**Whole-cell proteome changes in human HEK293 Flp-In T-REx cells expressing E326K glucocerebrosidase versus empty vector [1-229 of 458]**

E326K is a glucocerebrosidase (GBA1) variant that reduces enzyme activity and increases Parkinson's disease risk. Human HEK293 Flp-In T-REx cells inducibly expressing V5-FLAG-tagged E326K GCase were compared with empty-vector cells after 48 h of doxycycline.

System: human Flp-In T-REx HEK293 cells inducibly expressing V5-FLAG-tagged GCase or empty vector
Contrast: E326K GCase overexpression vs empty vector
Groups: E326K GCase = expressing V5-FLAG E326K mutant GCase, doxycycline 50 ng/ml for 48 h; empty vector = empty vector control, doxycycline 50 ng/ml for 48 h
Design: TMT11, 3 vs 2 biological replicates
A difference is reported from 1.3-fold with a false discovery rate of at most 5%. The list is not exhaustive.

Of 6733 proteins tested, 284 were higher and 174 lower in “E326K GCase” than in “empty vector”.

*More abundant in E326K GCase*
{"gene_name": "GSTM2", "protein": "Glutathione S-transferase Mu 2", "fold_change": "5.4x"}
{"gene_name": "GBA", "protein": "Glucosylceramidase", "fold_change": "5x"}
{"gene_name": "CRELD2", "protein": "Protein disulfide isomerase CRELD2", "fold_change": "3.2x"}
{"gene_name": "HSPA5", "protein": "Endoplasmic reticulum chaperone BiP", "fold_change": "2.9x"}
{"gene_name": "CRELD1", "protein": "Protein disulfide isomerase CRELD1", "fold_change": "2.7x"}
{"gene_name": "HSP90B1", "protein": "Endoplasmin", "fold_change": "2.6x"}
{"gene_name": "PDIA4", "protein": "Protein disulfide-isomerase A4", "fold_change": "2.5x"}
{"gene_name": "HYOU1", "protein": "Hypoxia up-regulated protein 1", "fold_change": "2.4x"}
{"gene_name": "PTBP2", "protein": "Polypyrimidine tract-binding protein 2", "fold_change": "2.3x"}
{"gene_name": "CDK6", "protein": "Cyclin-dependent kinase 6", "fold_change": "2.2x"}
{"gene_name": "CYP51A1", "protein": "Lanosterol 14-alpha demethylase", "fold_change": "2.2x"}
{"gene_name": "PLCH1", "protein": "1-phosphatidylinositol 4,5-bisphosphate phosphodiesterase eta-1", "fold_change": "2.2x"}
{"gene_name": "METTL7A", "protein": "Methyltransferase-like protein 7A", "fold_change": "2.2x"}
{"gene_name": "SDF2L1", "protein": "Stromal cell-derived factor 2-like protein 1", "fold_change": "2.2x"}
{"gene_name": "NDUFA7", "protein": "NADH dehydrogenase [ubiquinone] 1 alpha subcomplex subunit 7", "fold_change": "2.2x"}
{"gene_name": "GSTZ1", "protein": "Glutathione transferase zeta 1 (Maleylacetoacetate isomerase), isoform CRA_c", "fold_change": "2.1x"}
{"gene_name": "CBR4", "protein": "Carbonyl reductase family member 4", "fold_change": "2.1x"}
{"gene_name": "HSD17B8", "protein": "(3R)-3-hydroxyacyl-CoA dehydrogenase", "fold_change": "2.1x"}
{"gene_name": "NDUFA12", "protein": "NADH dehydrogenase [ubiquinone] 1 alpha subcomplex subunit 12", "fold_change": "2.1x"}
{"gene_name": "PDIA6", "protein": "Protein disulfide-isomerase A6", "fold_change": "2.1x"}
{"gene_name": "NDUFS4", "protein": "NADH dehydrogenase [ubiquinone] iron-sulfur protein 4, mitochondrial", "fold_change": "2x"}
{"gene_name": "HMGCS1", "protein": "Hydroxymethylglutaryl-CoA synthase, cytoplasmic", "fold_change": "2x"}
{"gene_name": "HERPUD1", "protein": "Homocysteine-responsive endoplasmic reticulum-resident ubiquitin-like domain member 1 protein", "fold_change": "1.9x"}
{"gene_name": "HSPA13", "protein": "Heat shock 70 kDa protein 13", "fold_change": "1.9x"}
{"gene_name": "P4HB", "protein": "Protein disulfide-isomerase", "fold_change": "1.9x"}
{"gene_name": "MANF", "protein": "Mesencephalic astrocyte-derived neurotrophic factor", "fold_change": "1.9x"}
{"gene_name": "NUCB1", "protein": "Nucleobindin-1", "fold_change": "1.9x"}
{"gene_name": "HSD17B7", "protein": "3-keto-steroid reductase/17-beta-hydroxysteroid dehydrogenase 7", "fold_change": "1.8x"}
{"gene_name": "IDI1", "protein": "Isopentenyl-diphosphate Delta-isomerase 1", "fold_change": "1.8x"}
{"gene_name": "SEC11C", "protein": "Signal peptidase complex catalytic subunit SEC11", "fold_change": "1.8x"}
{"gene_name": "LARP1B", "protein": "La-related protein 1B", "fold_change": "1.8x"}
{"gene_name": "PDE5A", "protein": "Phosphodiesterase", "fold_change": "1.8x"}
{"gene_name": "PRKCZ", "protein": "Protein kinase C zeta type", "fold_change": "1.8x"}
{"gene_name": "USP25", "protein": "Ubiquitin carboxyl-terminal hydrolase 25", "fold_change": "1.8x"}
{"gene_name": "TMED3", "protein": "Transmembrane emp24 domain-containing protein 3", "fold_change": "1.8x"}
{"gene_name": "ASNS", "protein": "Asparagine synthetase [glutamine-hydrolyzing]", "fold_change": "1.8x"}
{"gene_name": "NDUFA10", "protein": "NADH dehydrogenase [ubiquinone] 1 alpha subcomplex subunit 10, mitochondrial", "fold_change": "1.8x"}
{"gene_name": "NDUFC2", "protein": "NADH dehydrogenase [ubiquinone] 1 subunit C2", "fold_change": "1.8x"}
{"gene_name": "SAMD11", "protein": "Sterile alpha motif domain-containing protein 11", "fold_change": "1.8x"}
{"gene_name": "DNAJB11", "protein": "DnaJ homolog subfamily B member 11", "fold_change": "1.8x"}
{"gene_name": "NDUFB4", "protein": "NADH dehydrogenase [ubiquinone] 1 beta subcomplex subunit 4", "fold_change": "1.7x"}
{"gene_name": "TMED9", "protein": "Transmembrane emp24 domain-containing protein 9", "fold_change": "1.7x"}
{"gene_name": "DLD", "protein": "Dihydrolipoyl dehydrogenase, mitochondrial", "fold_change": "1.7x"}
{"gene_name": "ZNHIT1", "protein": "Zinc finger HIT domain-containing protein 1", "fold_change": "1.7x"}
{"gene_name": "NAPRT", "protein": "Nicotinate phosphoribosyltransferase", "fold_change": "1.7x"}
{"gene_name": "POP7", "protein": "Ribonuclease P protein subunit p20", "fold_change": "1.7x"}
{"gene_name": "PGRMC2", "protein": "Membrane-associated progesterone receptor component 2", "fold_change": "1.7x"}
{"gene_name": "CCDC167", "protein": "Coiled-coil domain-containing protein 167", "fold_change": "1.7x"}
{"gene_name": "NDUFS5", "protein": "NADH dehydrogenase [ubiquinone] iron-sulfur protein 5", "fold_change": "1.7x"}
{"gene_name": "DNAJC3", "protein": "DnaJ homolog subfamily C member 3", "fold_change": "1.7x"}
{"gene_name": "EXD2", "protein": "Exonuclease 3'-5' domain-containing protein 2", "fold_change": "1.7x"}
{"gene_name": "SOX9", "protein": "Transcription factor SOX-9", "fold_change": "1.7x"}
{"gene_name": "DHRS7", "protein": "Dehydrogenase/reductase SDR family member 7", "fold_change": "1.7x"}
{"gene_name": "NUS1", "protein": "Dehydrodolichyl diphosphate synthase complex subunit NUS1", "fold_change": "1.7x"}
{"gene_name": "TMED7-TICAM2", "protein": "Protein TMED7-TICAM2", "fold_change": "1.7x"}
{"gene_name": "FADS2", "protein": "Acyl-CoA 6-desaturase", "fold_change": "1.7x"}
{"gene_name": "PPIB", "protein": "Peptidyl-prolyl cis-trans isomerase B", "fold_change": "1.7x"}
{"gene_name": "ZBTB12", "protein": "Zinc finger and BTB domain-containing protein 12", "fold_change": "1.6x"}
{"gene_name": "FKBP2", "protein": "Peptidyl-prolyl cis-trans isomerase FKBP2", "fold_change": "1.6x"}
{"gene_name": "IAH1", "protein": "Isoamyl acetate-hydrolyzing esterase 1 homolog", "fold_change": "1.6x"}
{"gene_name": "ERAP1", "protein": "Endoplasmic reticulum aminopeptidase 1", "fold_change": "1.6x"}
{"gene_name": "SPCS3", "protein": "Signal peptidase complex subunit 3", "fold_change": "1.6x"}
{"gene_name": "WARS1", "protein": "Tryptophan--tRNA ligase, cytoplasmic", "fold_change": "1.6x"}
{"gene_name": "GNPNAT1", "protein": "Glucosamine 6-phosphate N-acetyltransferase", "fold_change": "1.6x"}
{"gene_name": "MAD2L1", "protein": "Mitotic spindle assembly checkpoint protein MAD2A", "fold_change": "1.6x"}
{"gene_name": "CALR", "protein": "Calreticulin", "fold_change": "1.6x"}
{"gene_name": "ACO2", "protein": "Aconitate hydratase, mitochondrial", "fold_change": "1.6x"}
{"gene_name": "BCAP29", "protein": "B-cell receptor-associated protein 29", "fold_change": "1.6x"}
{"gene_name": "ALDH6A1", "protein": "Methylmalonate-semialdehyde/malonate-semialdehyde dehydrogenase [acylating], mitochondrial", "fold_change": "1.6x"}
{"gene_name": "ISCA2", "protein": "Iron-sulfur cluster assembly 2 homolog, mitochondrial", "fold_change": "1.6x"}
{"gene_name": "EIF2AK3", "protein": "Eukaryotic translation initiation factor 2-alpha kinase 3", "fold_change": "1.6x"}
{"gene_name": "NRCAM", "protein": "Neuronal cell adhesion molecule", "fold_change": "1.6x"}
{"gene_name": "FIS1", "protein": "Mitochondrial fission 1 protein", "fold_change": "1.6x"}
{"gene_name": "EPCAM", "protein": "Epithelial cell adhesion molecule", "fold_change": "1.6x"}
{"gene_name": "NDUFA9", "protein": "NADH dehydrogenase [ubiquinone] 1 alpha subcomplex subunit 9, mitochondrial", "fold_change": "1.6x"}
{"gene_name": "SLC25A13", "protein": "Electrogenic aspartate/glutamate antiporter SLC25A13, mitochondrial", "fold_change": "1.6x"}
{"gene_name": "PARVA", "protein": "Alpha-parvin", "fold_change": "1.6x"}
{"gene_name": "CYBA", "protein": "Cytochrome b-245 light chain", "fold_change": "1.6x"}
{"gene_name": "TMED10", "protein": "Transmembrane emp24 domain-containing protein 10", "fold_change": "1.6x"}
{"gene_name": "PMM1", "protein": "Phosphomannomutase 1", "fold_change": "1.6x"}
{"gene_name": "CARS1", "protein": "Cysteine--tRNA ligase, cytoplasmic", "fold_change": "1.6x"}
{"gene_name": "RNF14", "protein": "E3 ubiquitin-protein ligase RNF14", "fold_change": "1.6x"}
{"gene_name": "GDAP1", "protein": "Ganglioside-induced differentiation-associated protein 1", "fold_change": "1.6x"}
{"gene_name": "ARG2", "protein": "Arginase-2, mitochondrial", "fold_change": "1.6x"}
{"gene_name": "ZSCAN21", "protein": "Putative uncharacterized protein DKFZp686H10254", "fold_change": "1.6x"}
{"gene_name": "MCUR1", "protein": "Mitochondrial calcium uniporter regulator 1", "fold_change": "1.6x"}
{"gene_name": "STMN3", "protein": "Stathmin-3", "fold_change": "1.6x"}
{"gene_name": "ARMC10", "protein": "Armadillo repeat-containing protein 10", "fold_change": "1.6x"}
{"gene_name": "ACOT2", "protein": "Acyl-coenzyme A thioesterase 2, mitochondrial", "fold_change": "1.5x"}
{"gene_name": "CBLB", "protein": "Cas-Br-M (Murine) ecotropic retroviral transforming sequence b, isoform CRA_a", "fold_change": "1.5x"}
{"gene_name": "NPC2", "protein": "Epididymal secretory protein E1", "fold_change": "1.5x"}
{"gene_name": "SDHAF3", "protein": "Succinate dehydrogenase assembly factor 3, mitochondrial", "fold_change": "1.5x"}
{"gene_name": "LIPA", "protein": "Lysosomal acid lipase/cholesteryl ester hydrolase", "fold_change": "1.5x"}
{"gene_name": "ACADS", "protein": "Short-chain-specific acyl-CoA dehydrogenase, mitochondrial", "fold_change": "1.5x"}
{"gene_name": "CNPY4", "protein": "Protein canopy homolog 4", "fold_change": "1.5x"}
{"gene_name": "SSR2", "protein": "Translocon-associated protein subunit beta", "fold_change": "1.5x"}
{"gene_name": "NDRG2", "protein": "Protein NDRG2", "fold_change": "1.5x"}
{"gene_name": "RABL2A", "protein": "Rab-like protein 2A", "fold_change": "1.5x"}
{"gene_name": "DHDDS", "protein": "Dehydrodolichyl diphosphate synthase complex subunit DHDDS", "fold_change": "1.5x"}
{"gene_name": "CXADR", "protein": "Coxsackievirus and adenovirus receptor", "fold_change": "1.5x"}
{"gene_name": "ANXA5", "protein": "Annexin A5", "fold_change": "1.5x"}
{"gene_name": "BPHL", "protein": "Serine hydrolase BPHL", "fold_change": "1.5x"}
{"gene_name": "A0A087WSV8", "protein": "Nucleobindin 2, isoform CRA_b", "fold_change": "1.5x"}
{"gene_name": "CBX6", "protein": "Chromobox protein homolog 6", "fold_change": "1.5x"}
{"gene_name": "SYPL1", "protein": "Synaptophysin-like protein 1", "fold_change": "1.5x"}
{"gene_name": "BAIAP2L1", "protein": "BAR/IMD domain-containing adapter protein 2-like 1", "fold_change": "1.5x"}
{"gene_name": "BBS7", "protein": "BBSome complex member BBS7", "fold_change": "1.5x"}
{"gene_name": "IFT27", "protein": "Intraflagellar transport protein 27 homolog", "fold_change": "1.5x"}
{"gene_name": "CDC6", "protein": "Cell division control protein 6 homolog", "fold_change": "1.5x"}
{"gene_name": "UBXN8", "protein": "UBX domain-containing protein 8", "fold_change": "1.5x"}
{"gene_name": "CANX", "protein": "Calnexin", "fold_change": "1.5x"}
{"gene_name": "STEAP1", "protein": "STEAP1 protein", "fold_change": "1.5x"}
{"gene_name": "UBL7", "protein": "Ubiquitin-like protein 7", "fold_change": "1.5x"}
{"gene_name": "KDM4A", "protein": "Lysine-specific demethylase 4A", "fold_change": "1.5x"}
{"gene_name": "TMED2", "protein": "Transmembrane emp24 domain-containing protein 2", "fold_change": "1.5x"}

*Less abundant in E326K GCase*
{"symbol": "BST2", "protein": "Bone marrow stromal antigen 2", "fold_change": "7.3x"}
{"symbol": "HSPB1", "protein": "Heat shock protein beta-1", "fold_change": "7.1x"}
{"symbol": "CRABP2", "protein": "Cellular retinoic acid-binding protein 2", "fold_change": "6.2x"}
{"symbol": "SCIN", "protein": "Scinderin", "fold_change": "2.6x"}
{"symbol": "CA2", "protein": "Carbonic anhydrase 2", "fold_change": "2x"}
{"symbol": "EFNB2", "protein": "Ephrin-B2", "fold_change": "2x"}
{"symbol": "DYNLT3", "protein": "Dynein light chain Tctex-type 3", "fold_change": "2x"}
{"symbol": "CLU", "protein": "Clusterin", "fold_change": "2x"}
{"symbol": "PACSIN1", "protein": "Protein kinase C and casein kinase substrate in neurons protein 1", "fold_change": "1.9x"}
{"symbol": "DTX3L", "protein": "E3 ubiquitin-protein ligase DTX3L", "fold_change": "1.9x"}
{"symbol": "KCTD12", "protein": "BTB/POZ domain-containing protein KCTD12", "fold_change": "1.9x"}
{"symbol": "GPX4", "protein": "Glutathione peroxidase", "fold_change": "1.9x"}
{"symbol": "TSPAN13", "protein": "Tetraspanin-13", "fold_change": "1.9x"}
{"symbol": "EEF1A2", "protein": "Elongation factor 1-alpha 2", "fold_change": "1.9x"}
{"symbol": "POGLUT2", "protein": "Protein O-glucosyltransferase 2", "fold_change": "1.8x"}
{"symbol": "HDHD5", "protein": "Haloacid dehalogenase-like hydrolase domain-containing 5", "fold_change": "1.8x"}
{"symbol": "FUT11", "protein": "GDP-fucose protein O-fucosyltransferase 4", "fold_change": "1.8x"}
{"symbol": "BASP1", "protein": "Brain acid soluble protein 1", "fold_change": "1.8x"}
{"symbol": "LPCAT2", "protein": "Lysophosphatidylcholine acyltransferase 2", "fold_change": "1.7x"}
{"symbol": "H2AX", "protein": "Histone H2AX", "fold_change": "1.7x"}
{"symbol": "PALM", "protein": "Paralemmin-1", "fold_change": "1.7x"}
{"symbol": "ING1", "protein": "Inhibitor of growth protein", "fold_change": "1.7x"}
{"symbol": "UGGT2", "protein": "UDP-glucose:glycoprotein glucosyltransferase 2", "fold_change": "1.7x"}
{"symbol": "FAM83H", "protein": "Protein FAM83H", "fold_change": "1.7x"}
{"symbol": "FMR1", "protein": "Fragile X messenger ribonucleoprotein 1", "fold_change": "1.7x"}
{"symbol": "JUN", "protein": "Transcription factor Jun", "fold_change": "1.7x"}
{"symbol": "FTL", "protein": "Ferritin light chain", "fold_change": "1.6x"}
{"symbol": "BID", "protein": "BH3-interacting domain death agonist", "fold_change": "1.6x"}
{"symbol": "ZNF483", "protein": "Zinc finger protein 483", "fold_change": "1.6x"}
{"symbol": "AS3MT", "protein": "Arsenite methyltransferase", "fold_change": "1.6x"}
{"symbol": "CAVIN1", "protein": "Caveolae-associated protein 1", "fold_change": "1.6x"}
{"symbol": "RRN3", "protein": "RNA polymerase I-specific transcription initiation factor RRN3", "fold_change": "1.6x"}
{"symbol": "NAXD", "protein": "ATP-dependent (S)-NAD(P)H-hydrate dehydratase", "fold_change": "1.6x"}
{"symbol": "CARMIL2", "protein": "Capping protein, Arp2/3 and myosin-I linker protein 2", "fold_change": "1.6x"}
{"symbol": "PNPLA2", "protein": "Patatin-like phospholipase domain-containing protein 2", "fold_change": "1.6x"}
{"symbol": "IRS2", "protein": "Insulin receptor substrate 2", "fold_change": "1.6x"}
{"symbol": "GNB4", "protein": "Guanine nucleotide-binding protein subunit beta-4", "fold_change": "1.6x"}
{"symbol": "BCL2L13", "protein": "Bcl-2-like protein 13", "fold_change": "1.5x"}
{"symbol": "NSUN2", "protein": "RNA cytosine C(5)-methyltransferase NSUN2", "fold_change": "1.5x"}
{"symbol": "WDR47", "protein": "WD repeat-containing protein 47", "fold_change": "1.5x"}
{"symbol": "RNF126", "protein": "E3 ubiquitin-protein ligase RNF126", "fold_change": "1.5x"}
{"symbol": "PRC1", "protein": "Protein regulator of cytokinesis 1", "fold_change": "1.5x"}
{"symbol": "TESC", "protein": "Calcineurin B homologous protein 3", "fold_change": "1.5x"}
{"symbol": "LRPAP1", "protein": "Alpha-2-macroglobulin receptor-associated protein", "fold_change": "1.5x"}
{"symbol": "PNMA2", "protein": "Paraneoplastic antigen Ma2", "fold_change": "1.5x"}
{"symbol": "MICAL3", "protein": "[F-actin]-monooxygenase MICAL3", "fold_change": "1.5x"}
{"symbol": "DCXR", "protein": "L-xylulose reductase", "fold_change": "1.5x"}
{"symbol": "MTCL2", "protein": "Microtubule cross-linking factor 2", "fold_change": "1.5x"}
{"symbol": "ATN1", "protein": "Atrophin-1", "fold_change": "1.5x"}
{"symbol": "ATP6V1E1", "protein": "V-type proton ATPase subunit E 1", "fold_change": "1.5x"}
{"symbol": "SQSTM1", "protein": "Sequestosome-1", "fold_change": "1.5x"}
{"symbol": "OXCT1", "protein": "Succinyl-CoA:3-ketoacid coenzyme A transferase 1, mitochondrial", "fold_change": "1.5x"}
{"symbol": "CHPF2", "protein": "Chondroitin sulfate glucuronyltransferase", "fold_change": "1.5x"}
{"symbol": "SQOR", "protein": "Sulfide:quinone oxidoreductase, mitochondrial", "fold_change": "1.5x"}
{"symbol": "PPP1R3D", "protein": "Protein phosphatase 1 regulatory subunit 3D", "fold_change": "1.5x"}
{"symbol": "SUN1", "protein": "SUN domain-containing protein 1", "fold_change": "1.5x"}
{"symbol": "PRKAR1B", "protein": "cAMP-dependent protein kinase type I-beta regulatory subunit", "fold_change": "1.5x"}
{"symbol": "GNG4", "protein": "Guanine nucleotide-binding protein G(I)/G(S)/G(O) subunit gamma-4", "fold_change": "1.5x"}
{"symbol": "CDC42EP4", "protein": "Cdc42 effector protein 4", "fold_change": "1.5x"}
{"symbol": "IFT88", "protein": "Intraflagellar transport protein 88 homolog", "fold_change": "1.5x"}
{"symbol": "SHCBP1", "protein": "SHC SH2 domain-binding protein 1", "fold_change": "1.5x"}
{"symbol": "LGALS1", "protein": "Galectin-1", "fold_change": "1.5x"}
{"symbol": "KIF5C", "protein": "Kinesin heavy chain isoform 5C", "fold_change": "1.5x"}
{"symbol": "CDC34", "protein": "Ubiquitin-conjugating enzyme E2 R1", "fold_change": "1.5x"}
{"symbol": "NOVA2", "protein": "RNA-binding protein Nova-2", "fold_change": "1.5x"}
{"symbol": "MKI67", "protein": "Proliferation marker protein Ki-67", "fold_change": "1.5x"}
{"symbol": "RNF10", "protein": "E3 ubiquitin-protein ligase RNF10", "fold_change": "1.5x"}
{"symbol": "ZNF800", "protein": "Zinc finger protein 800", "fold_change": "1.4x"}
{"symbol": "RACGAP1", "protein": "Rac GTPase-activating protein 1", "fold_change": "1.4x"}
{"symbol": "KIF23", "protein": "Kinesin-like protein KIF23", "fold_change": "1.4x"}
{"symbol": "ACBD7", "protein": "Acyl-CoA-binding domain-containing protein 7", "fold_change": "1.4x"}
{"symbol": "NIBAN1", "protein": "Protein Niban 1", "fold_change": "1.4x"}
{"symbol": "CUL4A", "protein": "Cullin-4A", "fold_change": "1.4x"}
{"symbol": "GUSB", "protein": "Beta-glucuronidase", "fold_change": "1.4x"}
{"symbol": "TXLNA", "protein": "Alpha-taxilin", "fold_change": "1.4x"}
{"symbol": "GYG1", "protein": "Glycogenin-1", "fold_change": "1.4x"}
{"symbol": "IPO5", "protein": "Importin-5", "fold_change": "1.4x"}
{"symbol": "HOOK3", "protein": "Protein Hook homolog 3", "fold_change": "1.4x"}
{"symbol": "ARID3A", "protein": "AT-rich interactive domain-containing protein 3A", "fold_change": "1.4x"}
{"symbol": "ABAT", "protein": "4-aminobutyrate aminotransferase, mitochondrial", "fold_change": "1.4x"}
{"symbol": "UQCRB", "protein": "Cytochrome b-c1 complex subunit 7", "fold_change": "1.4x"}
{"symbol": "GIT2", "protein": "ARF GTPase-activating protein GIT2", "fold_change": "1.4x"}
{"symbol": "RAB23", "protein": "Ras-related protein Rab-23", "fold_change": "1.4x"}
{"symbol": "ENO2", "protein": "Gamma-enolase", "fold_change": "1.4x"}
{"symbol": "FARP1", "protein": "FERM, RhoGEF and pleckstrin domain-containing protein 1", "fold_change": "1.4x"}
{"symbol": "TMOD2", "protein": "Tropomodulin-2", "fold_change": "1.4x"}
{"symbol": "CC2D1A", "protein": "Coiled-coil and C2 domain-containing protein 1A", "fold_change": "1.4x"}
{"symbol": "ACAD11", "protein": "Acyl-CoA dehydrogenase family member 11", "fold_change": "1.4x"}
{"symbol": "ACYP2", "protein": "Acylphosphatase-2", "fold_change": "1.4x"}
{"symbol": "MAP1A", "protein": "Microtubule-associated protein 1A", "fold_change": "1.4x"}
{"symbol": "REEP3", "protein": "Receptor expression-enhancing protein", "fold_change": "1.4x"}
{"symbol": "SDHAF4", "protein": "Succinate dehydrogenase assembly factor 4, mitochondrial", "fold_change": "1.4x"}
{"symbol": "MAP2", "protein": "Microtubule-associated protein 2", "fold_change": "1.4x"}
{"symbol": "ATG4C", "protein": "Cysteine protease ATG4C", "fold_change": "1.4x"}
{"symbol": "YOD1", "protein": "Ubiquitin thioesterase OTU1", "fold_change": "1.4x"}
{"symbol": "ERCC5", "protein": "DNA repair protein-complementing XP-G cells", "fold_change": "1.4x"}
{"symbol": "LAMP1", "protein": "Lysosome-associated membrane glycoprotein 1", "fold_change": "1.4x"}
{"symbol": "EIF4A2", "protein": "Eukaryotic initiation factor 4A-II", "fold_change": "1.4x"}
{"symbol": "PTPN3", "protein": "Tyrosine-protein phosphatase non-receptor type 3", "fold_change": "1.4x"}
{"symbol": "KLC2", "protein": "Kinesin light chain 2", "fold_change": "1.4x"}
{"symbol": "MAP3K5", "protein": "Mitogen-activated protein kinase kinase kinase 5", "fold_change": "1.4x"}
{"symbol": "TAGLN2", "protein": "Transgelin-2", "fold_change": "1.4x"}
{"symbol": "MBD2", "protein": "Methyl-CpG-binding domain protein 2", "fold_change": "1.4x"}
{"symbol": "ZBED4", "protein": "Zinc finger BED domain-containing protein 4", "fold_change": "1.4x"}
{"symbol": "GNAO1", "protein": "Guanine nucleotide-binding protein G(o) subunit alpha", "fold_change": "1.4x"}
{"symbol": "LIG4", "protein": "DNA ligase 4", "fold_change": "1.4x"}
{"symbol": "C2orf69", "protein": "Mitochondrial protein C2orf69", "fold_change": "1.4x"}
{"symbol": "DDX10", "protein": "Probable ATP-dependent RNA helicase DDX10", "fold_change": "1.4x"}
{"symbol": "KATNAL1", "protein": "Katanin p60 ATPase-containing subunit A-like 1", "fold_change": "1.4x"}
{"symbol": "TUBGCP3", "protein": "Gamma-tubulin complex component 3", "fold_change": "1.4x"}
{"symbol": "CA13", "protein": "Carbonic anhydrase 13", "fold_change": "1.4x"}
{"symbol": "RUFY2", "protein": "RUN and FYVE domain-containing protein 2", "fold_change": "1.4x"}
{"symbol": "TUBB4A", "protein": "Tubulin beta-4A chain", "fold_change": "1.4x"}
{"symbol": "FSCN1", "protein": "Fascin", "fold_change": "1.4x"}

Besides the transgene, ER chaperones and unfolded-protein-response targets (BiP, endoplasmin, HYOU1, PDIA4, CRELD2, HERPUD1, MANF) rise, together with complex I subunits NDUFA7, NDUFA12 and NDUFS4 and sterol synthesis enzymes (HMGCS1, CYP51A1, HSD17B7, IDI1). BST2, HSPB1 and CRABP2 fall strongly; similar changes appear with the wild-type and L444P constructs, so they reflect GCase overexpression or the separate stable lines rather than the E326K substitution itself.